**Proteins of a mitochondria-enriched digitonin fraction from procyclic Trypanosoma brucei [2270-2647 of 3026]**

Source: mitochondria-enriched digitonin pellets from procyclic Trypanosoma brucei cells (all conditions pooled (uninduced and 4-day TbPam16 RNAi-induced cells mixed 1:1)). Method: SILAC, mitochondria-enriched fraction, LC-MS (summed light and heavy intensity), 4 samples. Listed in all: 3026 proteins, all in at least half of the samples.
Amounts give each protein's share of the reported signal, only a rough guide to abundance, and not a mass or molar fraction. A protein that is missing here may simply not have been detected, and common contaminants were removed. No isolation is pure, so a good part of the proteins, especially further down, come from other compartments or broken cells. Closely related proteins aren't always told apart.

hypothetical protein, conserved (Tb927.9.10840): 15 ppm; ribosomal RNA adenine dimethylase family protein, conserved (Tb927.6.1610): 15 ppm; lysosomal alpha-mannosidase precursor, putative (Tb927.10.2570): 15 ppm; mitochondrial DNA polymerase I protein B (POLIB) (Tb927.11.4690): 15 ppm; hypothetical protein, conserved (Tb927.11.14450): 15 ppm; hypothetical protein, conserved (Tb927.2.5810): 15 ppm; hypothetical protein, conserved (Tb927.5.2810): 15 ppm; hypothetical protein, conserved (Tb927.10.2940): 15 ppm; hypothetical protein, conserved (Tb927.11.6850): 15 ppm; hypothetical protein, conserved (Tb927.10.14520): 15 ppm; Tb927.11.2990: 15 ppm; hypothetical protein, conserved (Tb927.10.9200): 15 ppm; phosphoribosylpyrophosphate synthetase, putative (PRS) (Tb927.5.2960): 15 ppm; 5-3 exoribonuclease 2, putative (XRND) (Tb927.10.6220): 15 ppm, found in 3 of 4; hypothetical protein, conserved (Tb927.10.2930): 15 ppm; hypothetical protein, conserved (Tb927.11.5990): 15 ppm, found in 3 of 4; RNA-binding protein, putative (DRBD7) (Tb927.4.400): 15 ppm; leucine-rich repeat protein (LRRP), putative (Tb927.10.14610): 15 ppm.
hypothetical protein, conserved (Tb927.9.3340): 15 ppm; protein kinase, putative (Tb927.7.3880): 15 ppm, found in 3 of 4; hypothetical protein, conserved (Tb927.4.4570): 14 ppm; hypothetical protein, conserved (Tb927.6.4260): 14 ppm, found in 3 of 4; hypothetical protein, conserved (Tb927.3.3520): 14 ppm; syntaxin, putative (Tb927.9.3820): 14 ppm; hypothetical protein, conserved (Tb927.9.13520): 14 ppm, found in 3 of 4; hypothetical protein, conserved (Tb927.10.12590): 14 ppm, found in 3 of 4; hypothetical protein, conserved (Tb927.10.11650): 14 ppm; ATP-dependent DNA helicase PIF5 (PIF5): 14 ppm; hypothetical protein, conserved (Tb927.8.2590): 14 ppm; hypothetical protein, conserved (Tb927.8.4460): 14 ppm; hypothetical protein, conserved (Tb927.10.10030): 14 ppm; hypothetical protein, conserved (Tb927.11.10480): 14 ppm; hypothetical protein, conserved (Tb927.6.1540): 14 ppm, found in 3 of 4; Tb927.10.5110: 14 ppm; predicted S. cerevisiae Got1 homologue (Tb927.10.12420): 14 ppm; hypothetical protein, conserved (Tb927.6.3600): 14 ppm.
UDP-N-acetylglucosamine-dolichyl-phosphate N-acetylglucosaminephosphotransferase, putative (Tb927.11.10450): 14 ppm; hypothetical protein, conserved (Tb927.11.13820): 14 ppm, found in 3 of 4; tubulin tyrosine ligase protein, putative (Tb927.9.9580): 14 ppm; carnitine O-palmitoyltransferase II, putative (Tb927.7.2250): 14 ppm; ubiquitin carboxyl-terminal hydrolase, putative,cysteine peptidase, Clan CA, family C19, putative (Tb927.4.3790): 14 ppm; TPR-repeat-containing chaperone protein DNAJ, putative (Tb927.4.2220): 14 ppm, found in 3 of 4; cytidine deaminase, putative (Tb927.9.3000): 14 ppm; double-strand-break repair protein rad21 homolog, putative (Tb927.7.6900): 14 ppm; predicted tetratricopeptide repeat protein (Tb927.9.7720): 14 ppm; lysyl-tRNA synthetase, putative (Tb927.6.1510): 14 ppm; ras-like small GTPase, putative (TbEAR) (Tb927.7.1640): 14 ppm; pre-mRNA splicing factor ATP-dependent RNA helicase, putative,RNA helicase, putative (Tb927.10.7280): 14 ppm; Tb927.4.3130: 14 ppm; protein phosphatase 1,PP1 (Tb927.8.7390): 14 ppm; 3-methylcrotonyl-CoA carboxylase, pseudogene, putative,3-methylcrotonyl-CoA carboxylase, point mutation (Tb927.4.5350): 14 ppm; hypothetical protein, conserved (Tb927.9.13320): 14 ppm, found in 3 of 4; hypothetical protein, conserved (Tb927.5.2580): 14 ppm, found in 3 of 4; hypothetical protein, conserved (Tb927.8.3280): 14 ppm.
hypothetical protein, conserved (Tb927.4.2170): 14 ppm; class I transcription factor A, subunit 3 (CITFA-3) (Tb927.11.1410): 14 ppm; hypothetical protein, conserved (Tb927.4.4950): 14 ppm; hypothetical protein, conserved (Tb927.10.2310): 14 ppm; hypothetical protein, conserved (Tb927.8.1840): 14 ppm; hypothetical protein, conserved (Tb927.5.1460): 14 ppm; hypothetical protein, conserved (Tb927.8.4220): 14 ppm; ZFP family member, putative (ZC3H6) (Tb927.3.790): 14 ppm; hypothetical protein, conserved (Tb927.10.6820): 14 ppm; monoglyceride lipase, putative (Tb927.8.8020): 14 ppm; hypothetical protein, conserved (Tb927.2.4380): 13 ppm; hypothetical protein, conserved (Tb927.8.2880): 13 ppm; hypothetical protein, conserved (Tb927.10.1250): 13 ppm, found in 3 of 4; GTP-binding protein, putative (Tb927.9.9150): 13 ppm; ATP-dependent DEAD/H RNA helicase, putative,ATP- dependent RNA helicase, putative (Tb927.11.4980): 13 ppm; hypothetical protein, conserved (Tb11.02.5070b): 13 ppm; dynein light intermediate chain D1bLIC, putative (Tb927.11.16810): 13 ppm; hypothetical protein, conserved (Tb927.9.3620): 13 ppm.
hypothetical protein, conserved (Tb927.8.3470): 13 ppm, found in 2 of 4; GTP-binding protein, putative,elongation factor, putative (Tb927.10.2960): 13 ppm; glutamine aminotransferase (GlnAT) (GlnAT) (Tb927.10.11970): 13 ppm; hypothetical protein, conserved (Tb927.11.10390): 13 ppm; hypothetical protein, conserved (Tb927.8.5540): 13 ppm; hypothetical protein, conserved (Tb927.11.12490): 13 ppm; hypothetical protein, conserved (Tb927.8.1540): 13 ppm, found in 3 of 4; hypothetical protein, conserved (Tb927.10.5990): 13 ppm; hypothetical protein, conserved (Tb927.10.8010): 13 ppm; calcium-binding protein, putative (Tb927.6.2720): 13 ppm; hypothetical protein, conserved (Tb927.11.13600): 13 ppm, found in 3 of 4; hypothetical protein, conserved (Tb927.7.4710): 13 ppm; hypothetical protein, conserved (Tb927.8.2120): 13 ppm; hypothetical protein, conserved (Tb927.8.7480): 13 ppm; predicted C2 domain protein (Tb927.10.9700): 13 ppm; hypothetical protein, conserved (Tb927.10.3510): 13 ppm; SCAMP family (Tb11.0850): 13 ppm, found in 3 of 4; hypothetical protein, conserved (Tb927.10.12970): 13 ppm.
calcium uniporter protein, mitochondrial (Tb927.11.1350): 13 ppm; RNA-binding protein (Tb927.10.11990): 13 ppm, found in 3 of 4; hypothetical protein, conserved (Tb927.10.3270): 13 ppm; centrin, putative (Tb927.10.8710): 13 ppm; hypothetical protein, conserved (Tb927.11.11000): 13 ppm; hypothetical protein, conserved (Tb927.7.6980): 13 ppm; hypothetical protein, conserved (Tb927.4.1890): 13 ppm, found in 3 of 4; periodic tryptophan protein 2, putative,predicted WD40 repeat protein,predicted involvement in cytokinesis,predicted involvement in cell separation (Tb927.10.13270): 13 ppm; hypothetical protein, conserved (Tb927.11.4840): 13 ppm, found in 2 of 4; hypothetical protein, conserved (YCF45) (Tb927.6.3350): 13 ppm; translation initiation factor eIF2B delta subunit, putative,eIF-2B GDP-GTP exchange factor,guanine nucleotide exchange factor subunit GCD2 (Tb11.1400): 13 ppm; protein phosphatase 2C, putative (Tb927.5.1660): 13 ppm; hypothetical protein, conserved (Tb927.8.6820): 13 ppm; hypothetical protein, conserved (Tb927.10.14440): 12 ppm, found in 3 of 4; PRP8 protein homologue,U5 snRNA-associated splicing factor (Tb927.9.11110): 12 ppm; hypothetical protein, conserved (Tb927.10.970): 12 ppm; acyl-CoA binding protein, putative (ACBP) (Tb927.4.2010): 12 ppm, found in 2 of 4; unspecified product (Tb927.9.13200): 12 ppm, found in 2 of 4.
hypothetical protein, conserved (Tb927.7.3080): 12 ppm; guanine-nucleotide-exchange-factor,translation initiation factor eIF-2B subunit (Tb927.11.11570): 12 ppm; hypothetical protein, conserved (Tb927.4.4610): 12 ppm; ribonuclease inhibitor- like protein (Tb927.3.2950): 12 ppm; hypothetical protein, conserved (Tb927.7.4890): 12 ppm; serine/threonine protein phosphatase 2A regulatory subunit, putative (Tb927.1.1380): 12 ppm; dynamin, putative,vacuolar sortin protein 1, putative (Tb927.3.4720): 12 ppm, found in 3 of 4; Protein arginine N-methyltransferase 7 (PRMT7): 12 ppm; hypothetical protein, conserved (Tb927.4.3070): 12 ppm; hypothetical protein, conserved (Tb927.3.2370): 12 ppm; transaldolase, putative (Tb927.8.5600): 12 ppm; threonine synthase, putative (Tb927.7.4390): 12 ppm; DREV methyltransferase, putative (Tb927.6.2540): 12 ppm; RNA polymerase-associated protein LEO1, putative (Tb927.9.12900): 12 ppm; hypothetical protein, conserved (Tb927.10.820): 12 ppm; hypothetical protein, conserved (Tb927.6.2930): 12 ppm; MORN repeat containing protein (Tb927.10.6230): 12 ppm; centrin, putative,caltractin, putative (Tb927.8.1080): 12 ppm.
recombination initiation protein NBS1, putative (Tb927.8.5710): 12 ppm; hypothetical protein, conserved (Tb927.10.14590): 12 ppm; hypothetical protein, conserved (Tb927.5.690): 12 ppm; hypothetical protein, conserved (Tb11.v5.0589): 12 ppm; hypothetical protein, conserved (Tb927.10.10630): 12 ppm; retrotransposon hot spot protein (RHS, pseudogene), putative (Tb927.1.450): 12 ppm, found in 3 of 4; hypothetical protein, conserved (Tb927.7.1270): 12 ppm; glucosamine-6-phosphate isomerase, putative (Tb927.11.16770): 12 ppm; protein phosphatase 2C, putative (Tb927.7.4020): 12 ppm; zinc finger protein family member, putative (FIP1) (Tb927.5.4320): 12 ppm, found in 2 of 4; hypothetical protein, conserved (Tb927.5.3190): 12 ppm; hypothetical protein, conserved (Tb927.7.3860): 12 ppm; hypothetical protein, conserved (Tb927.10.8870): 12 ppm; hypothetical protein, conserved (Tb927.3.1140): 12 ppm; calmodulin-like protein, putative,EF hand containing protein (Tb927.9.11230): 12 ppm, found in 3 of 4; hypothetical protein, conserved (Tb927.5.3260): 12 ppm; hypothetical protein, conserved (Tb927.6.4510): 12 ppm; hypothetical protein, conserved (Tb927.4.4670): 12 ppm.
long-chain-fatty-acid-CoA ligase, putative (Tb927.11.7530): 12 ppm; hypothetical protein, conserved (Tb927.11.440): 12 ppm; hypothetical protein, conserved (Tb927.3.3110): 12 ppm; hypothetical protein, conserved (Tb927.11.350): 12 ppm; hypothetical protein, conserved (Tb927.11.2220): 12 ppm; TFIIF-stimulated CTD phosphatase, putative (Tb927.3.2110): 12 ppm, found in 3 of 4; hypothetical protein, conserved (Tb927.10.3580): 11 ppm, found in 2 of 4; hypothetical protein, conserved (Tb927.11.15500): 11 ppm; class I transcription factor A, subunit 1 (CITFA-1) (Tb927.11.1390): 11 ppm; nucleic acid binding protein, putative (Tb927.11.9510): 11 ppm; adaptor complex protein (AP) 3 delta subunit 1, putative (Tb927.5.3610): 11 ppm; golgi SNARE protein-like,GOLGI SNAP receptor complex member, putative (Tb927.11.10270): 11 ppm; hypothetical protein, conserved (Tb927.9.4660): 11 ppm; hypothetical protein, conserved (Tb927.8.1410): 11 ppm, found in 3 of 4; mitochondrial carrier protein (MCP17) (Tb927.3.2980): 11 ppm, found in 3 of 4; hypothetical protein, conserved (Tb927.7.6180): 11 ppm; Transmembrane protein 231 (TB927.1.1140): 11 ppm; condensin subunit 1, putative (Tb927.9.4900): 11 ppm, found in 3 of 4.
hypothetical protein, conserved (Tb927.7.7050): 11 ppm; ribosomal RNA assembly protein, putative (Tb927.6.4350): 11 ppm; nucleoporin (NUP54/57), putative (TbNup62) (Tb927.4.5200): 11 ppm; hypothetical protein, conserved (Tb927.8.960): 11 ppm; hypothetical protein, conserved (Tb927.7.7070): 11 ppm; acidocalcisomal pyrophosphatase (Tb927.11.7060): 11 ppm, found in 3 of 4; hypothetical protein, conserved (Tb927.8.6190): 11 ppm; hypothetical protein, conserved (Tb927.10.12720): 11 ppm; protein phosphatase 2A, putative (Tb927.3.1240): 11 ppm; 4E-interacting protein, putative (Tb927.9.11050): 11 ppm; Fatty acid elongase 4 (ELO4): 11 ppm; exosome complex exonuclease RRP44p homologue, putative (Tb11.02.5380): 11 ppm; dynein light chain, putative (Tb927.9.12820): 11 ppm; hypothetical protein, conserved (Tb927.8.2750): 11 ppm; hypothetical protein, conserved (Tb927.7.5620): 11 ppm; Trichohyalin, putative (Tb927.11.11480): 11 ppm; hypothetical protein, conserved (Tb927.6.570): 11 ppm; fatty acid desaturase, putative (Tb927.8.6000): 11 ppm, found in 3 of 4.
ATP-dependent DEAD/H RNA helicase, putative,ATP- dependent RNA helicase, putative (Tb927.11.13810): 11 ppm, found in 3 of 4; ATP-dependent DEAD/H RNA helicase, putative (Tb927.1.1620): 11 ppm; hypothetical protein (Tb927.11.13010): 11 ppm; adenosine 5-monophosphoramidase, putative (Tb927.7.4480): 11 ppm, found in 3 of 4; hypothetical protein, conserved (Tb927.11.8300): 11 ppm; hypothetical protein, conserved (Tb927.9.8350): 11 ppm, found in 3 of 4; actin-like protein, putative (Tb927.11.10110): 11 ppm; hypothetical protein, conserved (Tb927.6.3030): 11 ppm; small GTPase, putative,Ras-related protein, putative (RAB21) (Tb927.10.1520): 11 ppm; hypothetical protein, conserved (Tb927.3.1190): 11 ppm; hypothetical protein, conserved (Tb927.11.16660): 11 ppm, found in 3 of 4; hypothetical protein, conserved (Tb927.3.4950): 11 ppm; hypothetical protein, conserved (Tb927.10.5430): 11 ppm, found in 3 of 4; hypothetical protein, conserved (Tb927.6.3250): 11 ppm; damage-specific DNA binding protein, putative (Tb927.6.5110): 11 ppm; ubiquitin-like protein, putative (Tb927.11.4130): 11 ppm; ATP-NAD kinase-like protein (Tb927.7.5080): 11 ppm; ADP-ribosylation factor, putative (ARF3) (Tb927.7.6230): 11 ppm, found in 3 of 4.
hypothetical protein, conserved (Tb927.11.9150): 10 ppm; hypothetical protein, conserved (Tb927.11.16350): 10 ppm; tubulin-tyrosine ligase-like protein, conserved (Tb927.6.3570): 10 ppm; vacuolar protein sorting-associated protein 35, putative (Tb927.10.2270): 10 ppm; nucleolar RNA-binding protein, putative (Tb927.10.4740): 10 ppm, found in 2 of 4; ATP-dependent DEAH-box RNA helicase, putative (Tb927.6.740): 10 ppm; ATP-dependent DEAH-box RNA helicase, putative (Tb927.4.3020): 10 ppm; amino acid transporter, putative (Tb927.8.4740): 10 ppm; hypothetical protein, conserved (Tb927.4.1750): 10 ppm; hypothetical protein, conserved (Tb927.10.8180): 10 ppm, found in 3 of 4; hypothetical protein, conserved (Tb927.3.1160): 10 ppm; hypothetical protein, conserved (Tb927.11.5020): 10 ppm, found in 3 of 4; hypothetical protein, conserved (Tb927.9.12160): 10 ppm; RNasePH-like protein,exosome-associated protein 1,Rrp42 homologue (TbEAP1) (Tb927.1.2580): 10 ppm; Mitochondrial N(5)-glutamine methyltransferase MTQ1, putative (Tb927.10.9860): 10 ppm; Nucleoporin (TbNup64) (Tb927.4.4310): 10 ppm, found in 3 of 4; hypothetical protein, conserved (Tb927.10.8090): 10 ppm; hypothetical protein, conserved (Tb927.8.4000): 10 ppm.
ATP-dependent DEAD/H RNA helicase, putative (Tb927.5.4270): 10 ppm; retrotransposon hot spot protein (RHS, pseudogene), putative,retrotransposon hot spot protein 3 (RHS3), degenerate (Tb927.2.1100): 10 ppm; hypothetical protein, conserved (Tb927.11.13300): 10 ppm, found in 2 of 4; hypothetical protein, conserved (Tb927.9.12680): 10 ppm, found in 3 of 4; GPI transamidase component GAA1 (TbGAA1) (Tb927.10.210): 10 ppm; small GTPase, putative (RAB23) (Tb927.10.8560): 10 ppm; pyrroline-5-carboxylate reductase, putative (P5CR) (Tb927.7.2440): 9.9 ppm; hypothetical protein, conserved (Tb927.7.1100): 9.9 ppm; hypothetical protein, conserved (Tb927.5.3900): 9.9 ppm; hypothetical protein, conserved (Tb927.7.3460): 9.9 ppm; hypothetical protein, conserved (Tb927.4.3430): 9.9 ppm; Small nuclear ribonucleoprotein-associated protein B (snRNP-B) (Sm protein B) (Sm-B) (SmB), putative (TbSmB) (Tb927.2.4540): 9.8 ppm; hypothetical protein, conserved (Tb927.4.2430): 9.8 ppm; tRNA pseudouridine synthase A, putative (Tb11.v5.0201): 9.7 ppm; hypothetical protein, conserved (Tb927.10.13990): 9.7 ppm; hypothetical protein, conserved (Tb927.11.9910): 9.7 ppm; hypothetical protein, conserved (Tb927.9.15260): 9.7 ppm, found in 2 of 4; hypothetical protein, conserved (Tb927.3.1020): 9.7 ppm.
zinc finger protein, putative,predicted zinc finger protein (Tb927.9.11870): 9.7 ppm, found in 3 of 4; hypothetical protein, conserved (Tb927.9.2160): 9.7 ppm, found in 3 of 4; transcription elongation factor s-II, putative (TFIIS2-1) (Tb927.2.3580): 9.7 ppm; hypothetical protein, conserved (Tb927.11.9750): 9.6 ppm, found in 3 of 4; RNA polymerase B subunit RPB8, putative (RPB8) (Tb927.11.7930): 9.6 ppm; hypothetical protein, conserved (Tb927.7.2720): 9.6 ppm, found in 2 of 4; pseudouridylate synthase, putative (Tb927.9.3350): 9.5 ppm; Calcineurin-like phosphoesterase domain-containing protein (Tb927.1.1050): 9.5 ppm; hypothetical protein, conserved (Tb927.6.2340): 9.5 ppm; hypothetical protein, conserved (Tb927.11.6770): 9.5 ppm, found in 3 of 4; hypothetical protein, conserved (Tb927.11.11310): 9.5 ppm; U5 small nuclear ribonucleoprotein component, putative,U5 snrnp-specific protein, putative (Tb927.11.15430): 9.5 ppm; hypothetical protein, conserved (Tb927.8.1470): 9.5 ppm; proteasome beta 2 subunit, putative,20S proteasome subunit (Tb927.10.4710): 9.4 ppm; hypothetical protein, conserved (Tb927.7.1490): 9.4 ppm; hypothetical protein, conserved (Tb927.10.8960): 9.4 ppm; branch point binding protein, putative (Tb927.10.9400): 9.4 ppm; hypothetical protein, conserved (Tb927.2.2390): 9.4 ppm, found in 3 of 4.
2,3-bisphosphoglycerate-independent phosphoglycerate mutase (PGAM) (Tb927.10.7930): 9.4 ppm; hypothetical protein, conserved (Tb927.8.1300): 9.3 ppm, found in 3 of 4; hypothetical protein, conserved,hypothetical protein (Tb927.10.13600): 9.3 ppm; C-14 sterol reductase, putative (Tb927.11.15530): 9.3 ppm, found in 3 of 4; leucine-rich repeat protein (LRRP), putative (Tb927.1.1030): 9.3 ppm; divalent cation tolerance protein, putative (Tb927.4.4320): 9.3 ppm, found in 2 of 4; ATP binding protein-like protein (Tb927.11.16160): 9.3 ppm; hypothetical protein, conserved (Tb927.11.6390): 9.3 ppm; hypothetical protein, conserved (Tb927.8.4690): 9.3 ppm; ZFP family member, putative (ZC3H9) (Tb927.4.1310): 9.3 ppm; hypothetical protein, conserved (Tb927.10.4010): 9.3 ppm; hypothetical protein, conserved (Tb927.4.2920): 9.3 ppm; coronin, putative (CRN12) (Tb927.8.3100): 9.3 ppm; ATP-dependent DEAD/H RNA helicase, putative (Tb927.3.620): 9.2 ppm; hypothetical protein, conserved (Tb927.5.840): 9.2 ppm; hypothetical protein, conserved (Tb927.4.1710): 9.2 ppm, found in 3 of 4; UDP-Gal or UDP-GlcNAc-dependent glycosyltransferase, putative (Tb927.4.5240): 9.2 ppm; Uncharacterized protein (TB927.1.3070): 9.2 ppm.
Transmembrane protein, conserved (TB927.1.1710): 9.2 ppm, found in 3 of 4; hypothetical protein, conserved (Tb927.10.9660): 9.2 ppm; hypothetical protein, conserved (Tb927.10.5790): 9.2 ppm; hypothetical protein, conserved (Tb11.v5.0999): 9.1 ppm; syntaxin, putative (Tb927.10.14690): 9.1 ppm; hypothetical protein, conserved (Tb927.8.1320): 9.1 ppm; hypothetical protein, conserved (Tb927.9.15290): 9 ppm; serine/threonine protein phosphatase 5 (Tb927.10.13670): 9 ppm; Biotin--acetyl-CoA-carboxylase ligase, putative,biotin--protein ligase, putative (Tb927.11.10060): 9 ppm; hypothetical protein, conserved (Tb927.8.5130): 9 ppm, found in 3 of 4; hypothetical protein, conserved (Tb927.9.7800): 8.9 ppm; ZFP family member, putative (ZC3H5) (Tb927.3.740): 8.9 ppm, found in 3 of 4; expression site-associated gene (ESAG) protein, putative,expression site-associated gene 5 (ESAG5) protein, putative (Tb927.5.340): 8.9 ppm, found in 3 of 4; hypothetical protein, conserved (Tb927.3.2810): 8.9 ppm; hypothetical protein, conserved (Tb927.6.2350): 8.8 ppm; hypothetical protein, conserved (Tb927.8.610): 8.8 ppm; intraflagellar transport protein IFT140, putative (IFT140) (Tb927.10.14470): 8.8 ppm; hypothetical protein, conserved (Tb927.11.8390): 8.8 ppm, found in 3 of 4.
hypothetical protein, conserved (Tb927.7.3700): 8.8 ppm; phosphate transporter, putative (Tb927.11.11160): 8.8 ppm; hypothetical protein, conserved (Tb927.11.4870): 8.7 ppm, found in 2 of 4; hypothetical protein, conserved (Tb927.9.13540): 8.7 ppm; dolichyl-P-Man:GDP-Man5GlcNAc2-PP-dolichyl alpha-1,2-mannosyltransferase, putative (Tb927.6.1140): 8.7 ppm; hypothetical protein, conserved (Tb927.5.2500): 8.7 ppm, found in 3 of 4; RNA-editing-associated protein 1,RNA-binding protein,oligo (U) binding protein,RNA editing complex protein (REAP-1) (Tb927.10.9720): 8.6 ppm; hypothetical protein, conserved (Tb927.2.4850): 8.6 ppm; Nucleoporin (TbNup53b) (Tb927.3.3540): 8.5 ppm; protein kinase, putative (Tb927.9.2240): 8.5 ppm, found in 3 of 4; hypothetical protein, conserved (Tb927.8.3320): 8.4 ppm, found in 3 of 4; hypothetical protein, conserved (Tb927.10.14020): 8.4 ppm, found in 3 of 4; hypothetical protein, conserved (Tb927.8.6380): 8.3 ppm; hypothetical protein, conserved (Tb927.2.4530): 8.3 ppm; hypothetical protein, conserved (Tb927.3.2830): 8.3 ppm, found in 3 of 4; hypothetical protein, conserved (Tb927.4.4630): 8.3 ppm; low molecular weight protein tyrosine phosphatase, putative (Tb927.9.3470): 8.3 ppm; DNA-directed RNA polymerase II, putative (RPB11) (Tb927.11.2200): 8.2 ppm, found in 2 of 4.
chaperone protein DNAj, putative (Tb927.7.740): 8.2 ppm, found in 2 of 4; hypothetical protein, conserved (Tb927.11.4190): 8.2 ppm; hypothetical protein, conserved (Tb927.8.5150): 8.2 ppm, found in 3 of 4; hypothetical protein, conserved (Tb927.8.5490): 8.2 ppm; protein kinase, putative (Tb927.11.12410): 8.2 ppm; hypothetical protein, conserved (Tb927.11.9250): 8.2 ppm; hypothetical protein, conserved (Tb927.3.2260): 8.1 ppm, found in 2 of 4; receptor-type adenylate cyclase GRESAG 4, putative (Tb927.7.7470): 8.1 ppm, found in 3 of 4; hypothetical protein, conserved (Tb927.10.1340): 8 ppm; ATP-dependent Clp protease subunit, heat shock protein 104 (HSP104), putative,atp-dependent chaperone (HSP104) (Tb927.2.5980): 8 ppm, found in 2 of 4; hypothetical protein, conserved (Tb927.10.7350): 8 ppm; DNA-direcetd RNA polymerase II, subunit 9, putative (RPB9) (Tb927.11.7280): 8 ppm; hypothetical protein, conserved (Tb927.3.4600): 7.9 ppm; hypothetical protein, conserved (Tb927.9.13130): 7.9 ppm; hypothetical protein, conserved (Tb927.9.8820): 7.9 ppm; hypothetical protein, conserved (Tb927.10.11260): 7.9 ppm, found in 3 of 4; hypothetical protein, conserved (Tb927.6.3360): 7.9 ppm; hypothetical protein, conserved (Tb927.9.6650): 7.8 ppm.
hypothetical protein, conserved (Tb927.11.3670): 7.8 ppm; hypothetical protein, conserved (Tb927.6.4700): 7.8 ppm, found in 3 of 4; hypothetical protein, conserved (Tb927.11.12920): 7.8 ppm; cysteine peptidase C (CPC),CPC cysteine peptidase, Clan CA, family C1, Cathepsin B-like (TbcatB) (Tb927.6.560): 7.8 ppm; hypothetical protein, conserved (Tb927.2.4000): 7.8 ppm; hypothetical protein, conserved (Tb927.7.3380): 7.7 ppm, found in 3 of 4; vacuolar sorting-associated protein-like, putative (Tb927.11.10010): 7.7 ppm; replication factor C, subunit 5, putative,ATPase, putative (Tb927.10.7990): 7.7 ppm, found in 3 of 4; DNA-directed RNA polymerase I largest subunit (RPA190) (Tb927.8.5090): 7.7 ppm; chaperone protein DNAj, putative (Tb927.8.8310): 7.7 ppm; hypothetical protein, conserved (Tb927.11.3510): 7.7 ppm; hypothetical protein, conserved (Tb927.8.3170): 7.7 ppm, found in 3 of 4; hypothetical protein, conserved (Tb927.9.9310): 7.7 ppm; hypothetical protein, conserved (Tb927.3.3120): 7.7 ppm; hypothetical protein, conserved (Tb927.10.9360): 7.6 ppm, found in 3 of 4; hypothetical protein, conserved (Tb927.3.1080): 7.6 ppm, found in 3 of 4; 3-methylcrotonyl-CoA carboxylase alpha subunit, putative (Tb927.8.6970): 7.6 ppm, found in 3 of 4; Uncharacterized protein (TB927.1.1210): 7.6 ppm, found in 3 of 4.
hypothetical protein, conserved (Tb927.11.10170): 7.6 ppm; hypothetical protein, conserved (Tb927.8.5040): 7.6 ppm; hypothetical protein, conserved (Tb11.v5.0412): 7.6 ppm; hypothetical protein, conserved (Tb927.9.3580): 7.5 ppm; hypothetical protein, conserved (Tb927.10.14310): 7.5 ppm; hypothetical protein, conserved (Tb927.11.11170): 7.5 ppm; hypothetical protein, conserved (Tb927.7.6440): 7.4 ppm; hypothetical protein, conserved (Tb927.8.2400): 7.4 ppm; hypothetical protein, conserved (Tb927.6.2180): 7.4 ppm; retrotransposon hot spot protein 5 (RHS5), putative (TB927.1.420): 7.4 ppm, found in 2 of 4; leucine-rich repeat protein (LRRP), putative (Tb927.7.2730): 7.4 ppm; BRCA2 OB1 domain-containing protein (TB927.1.640): 7.4 ppm; hypothetical protein, conserved (Tb927.10.9070): 7.3 ppm; methionyl-tRNA formyltransferase (Tb927.11.15470): 7.3 ppm, found in 2 of 4; hypothetical protein, conserved (Tb927.8.4940): 7.3 ppm; hypothetical protein, conserved (Tb927.9.12800): 7.3 ppm; hypothetical protein, conserved (Tb927.5.3250): 7.3 ppm, found in 3 of 4; gamma-tubulin complex subunit, putative,spindle pole body protein, putative (GCP2) (Tb927.10.9770): 7.3 ppm.
retrotransposon hot spot protein (RHS, pseudogene), putative (Tb927.1.190): 7.3 ppm; hypothetical protein, conserved (Tb927.10.2680): 7.2 ppm; hypothetical protein, conserved (Tb927.7.5300): 7.2 ppm; ubiquinone biosynthesis protein COQ7 homolog, putative (Tb927.3.4890): 7.2 ppm, found in 2 of 4; hypothetical protein, conserved (Tb927.5.1030): 7.2 ppm; hypothetical protein, conserved (Tb927.6.1410): 7.2 ppm; N-acetyltransferase, putative (Tb927.10.3150): 7.1 ppm, found in 3 of 4; hypothetical protein, conserved (Tb927.2.2230): 7.1 ppm, found in 3 of 4; phosphatidylserine synthase, putative (Tb927.7.3760): 7.1 ppm, found in 2 of 4; hypothetical protein, conserved (Tb927.4.3540): 7.1 ppm; palmitoyl acyltransferase 6, putative (Tb927.11.4220): 7.1 ppm; hypothetical protein, conserved (Tb927.7.1800): 7.1 ppm; hypothetical protein, conserved (Tb927.8.2720): 7 ppm, found in 3 of 4; hypothetical protein, conserved (Tb927.8.6250): 7 ppm, found in 3 of 4; hypothetical protein, conserved (Tb927.4.2640): 7 ppm; mitogen-activated protein kinase 5 (MAPK5) (Tb927.6.4220): 7 ppm, found in 3 of 4; hypothetical protein, conserved (Tb927.10.10840): 6.9 ppm, found in 3 of 4; hypothetical protein, conserved (Tb927.9.12710): 6.8 ppm.